Title: FRK1 Fructokinase-1, Zea mays [Q6XZ79]

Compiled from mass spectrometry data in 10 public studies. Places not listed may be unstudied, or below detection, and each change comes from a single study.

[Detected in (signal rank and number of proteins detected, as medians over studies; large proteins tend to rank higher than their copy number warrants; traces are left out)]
- root; no. 62 of 1000 (5 studies, 31 to 330)
- root (Zea mays with Herbaspirillum seropedicae); no. 70 of 1000 (1 study)
- leaf; no. 500 of 1400 (2 studies, 140 to 850)
- callus; no. 980 of 1400 (1 study)

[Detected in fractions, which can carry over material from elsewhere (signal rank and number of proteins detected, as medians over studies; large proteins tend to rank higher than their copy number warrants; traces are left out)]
- root apoplast, apoplastic fluid; no. 73 of 1200 (1 study)
- leaf, depleted of abundant proteins; no. 330 of 2100 (1 study)
- root, soluble fraction; no. 250 of 1100 (1 study)

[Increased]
- callus induced from mature embryo (one month) vs mature embryo [callus induced in culture from mature zygotic embryos of maize Tuxpeño VS-535 vs mature zygotic embryos of maize Tuxpeño VS-535]: 3.2x (n=3)
- drought (10 days) vs well-watered, in inbred B73 [RuBisCO-depleted leaf extracts of maize inbred B73]: 1.7x (n=3)
- Herbaspirillum seropedicae HRC54 inoculation vs uninoculated [roots of maize seedlings (var. Dekalb 7815) grown in CaCl2 solution]: 1.5x (n=3)